## Serum metabolites of calm Brahman (Bos indicus) heifers four days after weaning versus at weaning

Calm female Brahman calves were bled at weaning and again four days later. Weaning removes the dam's milk and the calf's contact with its mother, so it changes both diet and stress hormones. Serum was profiled by gas chromatography–time-of-flight mass spectrometry.

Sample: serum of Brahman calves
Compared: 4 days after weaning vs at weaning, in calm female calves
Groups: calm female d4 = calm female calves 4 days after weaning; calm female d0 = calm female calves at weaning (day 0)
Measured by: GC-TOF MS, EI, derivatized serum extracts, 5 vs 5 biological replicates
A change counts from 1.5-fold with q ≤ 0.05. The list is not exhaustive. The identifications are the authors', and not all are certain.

Of 119 compounds tested, 3 were higher and 4 lower in “calm female d4” than in “calm female d0”.

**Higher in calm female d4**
N-Methylalanine	2-fold
Arachidonic acid	1.8-fold
Mannose	1.5-fold

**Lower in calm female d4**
Lactulose	6.5-fold
Phenaceturic acid	2.4-fold
Threonine	1.8-fold
Urea	1.7-fold

Lactulose shows the steepest fall, in line with the loss of suckled milk, and phenaceturic acid, threonine and urea also decline. N-Methylalanine, arachidonic acid and mannose rise.